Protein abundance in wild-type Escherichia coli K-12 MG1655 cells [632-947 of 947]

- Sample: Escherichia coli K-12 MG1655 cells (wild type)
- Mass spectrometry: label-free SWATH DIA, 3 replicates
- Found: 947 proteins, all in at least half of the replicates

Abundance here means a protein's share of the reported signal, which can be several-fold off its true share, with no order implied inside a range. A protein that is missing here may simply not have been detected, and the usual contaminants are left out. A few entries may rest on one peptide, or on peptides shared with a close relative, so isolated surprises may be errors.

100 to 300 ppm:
L-asparaginase 1 (ansA); Aerobic respiration control sensor protein ArcB (arcB); FMN-dependent NADH:quinone oxidoreductase (azoR); Thioredoxin/glutathione peroxidase BtuE (btuE); Cytochrome bo(3) ubiquinol oxidase subunit 2 (cyoA); Periplasmic pH-dependent serine endoprotease DegQ (degQ); PEP-dependent dihydroxyacetone kinase, phosphoryl donor subunit DhaM (dhaM); DnaA initiator-associating protein DiaA (diaA); Dipeptide-binding protein (dppA); Bifunctional protein FolD (folD); PTS system fructose-specific EIIB'BC component (fruA); 1-phosphofructokinase (fruK); Galactokinase (galK); L-glyceraldehyde 3-phosphate reductase (gpr); 7alpha-hydroxysteroid dehydrogenase (hdhA); ATP-dependent RNA helicase HrpA (hrpA); Protease HtpX (htpX); LexA repressor (lexA); HTH-type transcriptional regulator MalT (malT); Met repressor (metJ); N-acetylmuramic acid 6-phosphate etherase (murQ); Trifunctional NAD biosynthesis/regulator protein NadR (nadR); Beta-hexosaminidase (nagZ).
DNA-binding transcriptional dual regulator OxyR (oxyR); Pyridoxine 5'-phosphate synthase (pdxJ); Pyridoxine/pyridoxal/pyridoxamine kinase (pdxK); Transcriptional regulatory protein PhoP (phoP); Phosphate-specific transport system accessory protein PhoU (phoU); Peptide chain release factor RF1 (prfA); Glycine betaine/proline betaine transport system permease protein ProW (proW); Glycine betaine/proline betaine-binding periplasmic protein (proX); Ribosome maturation factor RimP (rimP); Ribosomal RNA large subunit methyltransferase J (rlmJ); Ribosomal RNA large subunit methyltransferase M (rlmM); Ribonuclease R (rnr); Truncated inactive ribonuclease PH (rph); Regulator of ribonuclease activity A (rraA); Ribosomal RNA small subunit methyltransferase A (rsmA); Ribosomal RNA small subunit methyltransferase E (rsmE); PFL-like enzyme TdcE (tdcE); Queuine tRNA-ribosyltransferase (tgt); tRNA pseudouridine synthase B (truB); UvrABC system protein A (uvrA); UPF0325 protein YaeH (yaeH); Uncharacterized protein YheO (yheO); Probable lipoprotein YiaD (yiaD).
Uncharacterized protein YncE (yncE); Acetyltransferase YpeA (ypeA); Gamma-glutamylcyclotransferase family protein YtfP (ytfP).

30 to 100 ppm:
Glucose-1-phosphatase (agp); Glutamate-pyruvate aminotransferase AlaC (alaC); Class B acid phosphatase (aphA); Putative ABC transporter arginine-binding protein 2 (artI); Aspartate--ammonia ligase (asnA); Transcriptional regulatory protein BaeR (baeR); ATP-dependent dethiobiotin synthetase BioD 2 (bioD2); Pimeloyl-[acyl-carrier protein] methyl ester esterase (bioH); DNA-binding transcriptional regulator BolA (bolA); Pyruvate/proton symporter BtsT (btsT); tRNA U34 carboxymethyltransferase (cmoB); NAD-dependent protein deacylase (cobB); Magnesium transport protein CorA (corA); Catabolite repressor/activator (cra); Cold shock-like protein CspD (cspD); Multicopper oxidase CueO (cueO); NADPH-dependent curcumin reductase (curA); HTH-type transcriptional regulator CysB (cysB); Dipeptidyl carboxypeptidase (dcp); Inner membrane lipoprotein DcrB (dcrB); D-cysteine desulfhydrase (dcyD); Methylglyoxal reductase DkgB (dkgB); Quinone-dependent D-lactate dehydrogenase (dld); Dimethyl sulfoxide reductase DmsA (dmsA); Replicative DNA helicase DnaB (dnaB); Beta sliding clamp (dnaN).
Entericidin B (ecnB); Iron-sulfur cluster insertion protein ErpA (erpA); Biopolymer transport protein ExbB (exbB); HTH-type transcriptional repressor FabR (fabR); Formate dehydrogenase, nitrate-inducible, iron-sulfur subunit (fdnH); FKBP-type 16 kDa peptidyl-prolyl cis-trans isomerase (fkpB); Dihydrofolate synthase/folylpolyglutamate synthase (folC); Fumarate reductase iron-sulfur subunit (frdB); Multiphosphoryl transfer protein (fruB); Succinate-semialdehyde dehydrogenase [NADP(+)] GabD (gabD); 2-hydroxy-3-oxopropionate reductase (garR); PTS system galactitol-specific EIIC component (gatC); Glyoxylate/hydroxypyruvate reductase A (ghrA); Glyoxylate/hydroxypyruvate reductase B (ghrB); 1,4-alpha-glucan branching enzyme GlgB (glgB); Glucose-1-phosphate adenylyltransferase (glgC); Glutamine-binding periplasmic protein (glnH); Glutamine transport system permease protein GlnP (glnP); Hydroxyacylglutathione hydrolase GloC (gloC); Glycerol-3-phosphate regulon repressor (glpR); Fructose-1,6-bisphosphatase 1 class 2 (glpX); Glutamate synthase [NADPH] small chain (gltD); Glutaredoxin 2 (grxB); Glutamate--cysteine ligase (gshA); Glutathione S-transferase GstA (gstA); Arabinose 5-phosphate isomerase GutQ (gutQ).
Hydroxycarboxylate dehydrogenase B (hcxB); Acid stress chaperone HdeB (hdeB); Porphobilinogen deaminase (hemC); High frequency lysogenization protein HflD (hflD); Histidine biosynthesis bifunctional protein HisB (hisB); Ribosome hibernation promoting factor (hpf); Co-chaperone protein HscB (hscB); Type I restriction enzyme EcoKI endonuclease subunit (hsdR); Type I restriction enzyme EcoKI specificity subunit (hsdS); Isoaspartyl dipeptidase (iadA); Small heat shock protein IbpB (ibpB); Integration host factor subunit alpha (ihfA); Acetolactate synthase isozyme 1 large subunit (ilvB); Dihydroxy-acid dehydratase (ilvD); Branched-chain-amino-acid aminotransferase (ilvE); Anti-adapter protein IraP (iraP); HTH-type transcriptional regulator IscR (iscR); 2-C-methyl-D-erythritol 2,4-cyclodiphosphate synthase (ispF); Potassium binding protein Kbp (kbp); Maltoporin (lamB); Murein tetrapeptide carboxypeptidase (ldcA); Lipoprotein-releasing system ATP-binding protein LolD (lolD); Lipoprotein-releasing system transmembrane protein LolE (lolE); Maltose operon periplasmic protein (malM); NADPH:quinone oxidoreductase MdaB (mdaB); Galactose/methyl galactoside import ATP-binding protein MglA (mglA).
MltA-interacting protein (mipA); Intermembrane phospholipid transport system binding protein MlaC (mlaC); tRNA-specific 2-thiouridylase MnmA (mnmA); Penicillin-binding protein 1B (mrcB); ATP-dependent lipid A-core flippase (msbA); Mlc titration factor A (mtfA); Mannitol-1-phosphate 5-dehydrogenase (mtlD); 5'-methylthioadenosine/S-adenosylhomocysteine nucleosidase (mtnN); Chromosome partition protein MukF (mukF); UDP-N-acetylmuramoylalanine--D-glutamate ligase (murD); DNA mismatch repair protein MutS (mutS); Glucosamine-6-phosphate deaminase (nagB); Nitrate reductase molybdenum cofactor assembly chaperone NarJ (narJ); Oxygen-insensitive NAD(P)H nitroreductase (nfsB); Na(+)/H(+) antiporter NhaB (nhaB); Murein hydrolase activator NlpD (nlpD); Putative outer membrane porin protein NmpC (nmpC); Transcriptional repressor NrdR (nrdR); ADP-ribose pyrophosphatase (nudF); NADH-quinone oxidoreductase subunit A (nuoA); NADH-quinone oxidoreductase subunit B (nuoB); NADH-quinone oxidoreductase subunit E (nuoE); NADH-quinone oxidoreductase subunit H (nuoH); Oligopeptide transport ATP-binding protein OppD (oppD); P69407; DNA topoisomerase 4 subunit B (parE).
ATP-dependent 6-phosphofructokinase isozyme 1 (pfkA); ATP-dependent 6-phosphofructokinase isozyme 2 (pfkB); Nicotinate phosphoribosyltransferase (pncB); NAD(P) transhydrogenase subunit alpha (pntA); Phosphoenolpyruvate synthase regulatory protein (ppsR); Exopolyphosphatase (ppx); Tail-specific protease (prc); Pyrroline-5-carboxylate reductase (proC); CDP-diacylglycerol--serine O-phosphatidyltransferase PssA (pssA); Phosphate import ATP-binding protein PstB (pstB); Phosphate-binding protein PstS (pstS); Purine nucleoside transporter (punC); N5-carboxyaminoimidazole ribonucleotide synthase (purK); HTH-type transcriptional repressor PurR (purR); Formate-dependent phosphoribosylglycinamide formyltransferase (purT); Dihydroorotase (pyrC); Dihydroorotate dehydrogenase (quinone) (pyrD); Orotidine 5'-phosphate decarboxylase (pyrF); RNase adapter protein RapZ (rapZ); D-ribose pyranase (rbsD); Ribokinase (rbsK); Nickel/cobalt homeostasis protein RcnB (rcnB); Phosphotransferase RcsD (rcsD); dITP/XTP pyrophosphatase (rdgB); Recombination-associated protein RdgC (rdgC); Glucose-1-phosphate thymidylyltransferase 2 (rffH).
GTP cyclohydrolase-2 (ribA); 23S rRNA (guanosine-2'-O-)-methyltransferase RlmB (rlmB); Ribosomal RNA large subunit methyltransferase E (rlmE); Ribosomal RNA large subunit methyltransferase H (rlmH); Ribosomal large subunit pseudouridine synthase D (rluD); Ribonuclease D (rnd); Ribonuclease T (rnt); Ribulose-phosphate 3-epimerase (rpe); HTH-type transcriptional regulator RpiR (rpiR); Large ribosomal subunit protein uL23 (rplW); Regulator of ribonuclease activity B (rraB); Sigma-E factor regulatory protein RseB (rseB); Ribosomal silencing factor RsfS (rsfS); Negative modulator of initiation of replication (seqA); D-3-phosphoglycerate dehydrogenase (serA); Outer membrane lipoprotein SlyB (slyB); Probable protease SohB (sohB); Protease 4 (sppA); Protein SseB (sseB); Tellurite methyltransferase (tehB); Thiamine-monophosphate kinase (thiL); Pole-localizer protein TmaR (tmaR); Thymidylate kinase (tmk); tRNA (guanosine(18)-2'-O)-methyltransferase (trmH); Tryptophan synthase alpha chain (trpA); Probable protein kinase UbiB (ubiB).
3-octaprenyl-4-hydroxybenzoate carboxy-lyase (ubiD); Ubiquinone biosynthesis O-methyltransferase (ubiG); 2-octaprenylphenol hydroxylase (ubiI); Protein UshA (ushA); ATP-binding protein Uup (uup); DNA helicase II (uvrD); Lipopolysaccharide heptosyltransferase 2 (waaF); UDP-N-acetyl-D-mannosamine dehydrogenase (wecC); dTDP-4-amino-4,6-dideoxygalactose transaminase (wecE); ECA polysaccharide chain length modulation protein (wzzE); UPF0253 protein YaeP (yaeP); Protein/nucleic acid deglycase 3 (yajL); Nucleoid-associated protein YbaB (ybaB); Putative cation/proton antiporter YbaL (ybaL); Endoribonuclease YbeY (ybeY); Probable L,D-transpeptidase YbiS (ybiS); Chaperone protein YcdY (ycdY); UPF0502 protein YceH (yceH); Uncharacterized protein YciO (yciO); Uncharacterized HTH-type transcriptional regulator YciT (yciT); Probable pyruvate-flavodoxin oxidoreductase (ydbK); Uncharacterized lipoprotein YdcL (ydcL); Uncharacterized sulfatase YdeN (ydeN); Putative monooxygenase YdhR (ydhR); Probable transcriptional regulatory protein YebC (yebC); Uncharacterized protein YecJ (yecJ).
Phosphodiesterase YfcE (yfcE); UPF0381 protein YfcZ (yfcZ); Uncharacterized protein YfdI (yfdI); Dye-decolorizing peroxidase YfeX (yfeX); Uncharacterized protein YfeY (yfeY); Uncharacterized protein YfgD (yfgD); Ancillary SecYEG translocon subunit (yfgM); Uncharacterized oxidoreductase YgjR (ygjR); Luciferase-like monooxygenase (yhbW); RNA-binding protein YhbY (yhbY); Probable ATP-binding protein YheS (yheS); Protein YhfA (yhfA); Uncharacterized protein YhiI (yhiI); Uncharacterized protein YiaF (yiaF); AsmA family protein YicH (yicH); Alpha-D-glucose 1-phosphate phosphatase YihX (yihX); Protein YiiM (yiiM); Uncharacterized protein YjaG (yjaG); Uncharacterized protein YjeI (yjeI); Zinc chaperone YjiA (yjiA); Probable ketoamine kinase YniA (yniA); UPF0053 inner membrane protein YoaE (yoaE); Glutathionyl-hydroquinone reductase YqjG (yqjG); Cell division protein ZapB (zapB); Cell division protein ZapD (zapD).

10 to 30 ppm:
Succinylornithine transaminase (astC); Betaine aldehyde dehydrogenase (betB); Cell division coordinator CpoB (cpoB); Glutathione/L-cysteine transport system ATP-binding/permease protein CydD (cydD); Protein ElaB (elaB); Fatty acid oxidation complex subunit alpha (fadB); Acyl-coenzyme A dehydrogenase (fadE); Cell division protein FtsX (ftsX).
Lactaldehyde reductase (fucO); Guanosine-inosine kinase (gsk); GMP reductase (guaC); Protein HemY (hemY); Protein HtrL (htrL); Ketol-acid reductoisomerase (NADP(+)) (ilvC); Iron-binding protein IscA (iscA); Lipoprotein-releasing system transmembrane protein LolC (lolC).
LPS-assembly protein LptD (lptD); UDP-3-O-acyl-N-acetylglucosamine deacetylase (lpxC); Glucans biosynthesis glucosyltransferase H (mdoH); Intermembrane phospholipid transport system ATP-binding protein MlaF (mlaF); Peptidoglycan D,D-transpeptidase MrdA (mrdA); PTS system N-acetylglucosamine-specific EIICBA component (nagE); Aminodeoxychorismate synthase component 1 (pabB); Pyridoxine 4-dehydrogenase (pdxI).
Low-affinity inorganic phosphate transporter PitA (pitA); Signal transduction protein PmrD (pmrD); Nicotinamide-nucleotide amidohydrolase PncC (pncC); Pyruvate dehydrogenase [ubiquinone] (poxB); Glutamate 5-kinase (proB); Sodium/proline symporter (putP); Ribose import ATP-binding protein RbsA (rbsA); Endolytic peptidoglycan transglycosylase RlpA (rlpA).
Ribosomal large subunit pseudouridine synthase C (rluC); Regulator of sigma D (rsd); Phosphoserine phosphatase (serB); N-methyl-L-tryptophan oxidase (solA); Thymidine kinase (tdk); tRNA/tmRNA (uracil-C(5))-methyltransferase (trmA); Ubiquinone biosynthesis accessory factor UbiK (ubiK); Putative lipopolysaccharide biosynthesis O-acetyl transferase WbbJ (wbbJ).
Inner membrane protein YagU (yagU); 1-deoxyxylulose-5-phosphate synthase YajO (yajO); Uncharacterized protein YbiB (ybiB); Uncharacterized lipoprotein YceB (yceB); 7-methyl-GTP pyrophosphatase (yceF); Uncharacterized metal-dependent hydrolase YcfH (ycfH); Protein YchN (ychN); Protein YdhQ (ydhQ).
NMN amidohydrolase-like protein YfaY (yfaY); Putative acid--amine ligase YgiC (ygiC); Protein YhjJ (yhjJ); Uncharacterized protein YmjA (ymjA); Cell division protein ZipA (zipA); Zinc/cadmium/lead-transporting P-type ATPase (zntA); Zinc uptake regulation protein (zur).

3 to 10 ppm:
Carbon storage regulator (csrA); 4-hydroxy-3-methylbut-2-enyl diphosphate reductase (ispH); Octanoyltransferase (lipB); Uncharacterized Nudix hydrolase YfcD (yfcD); Prophage bactoprenol glucosyl transferase homolog (yfdH).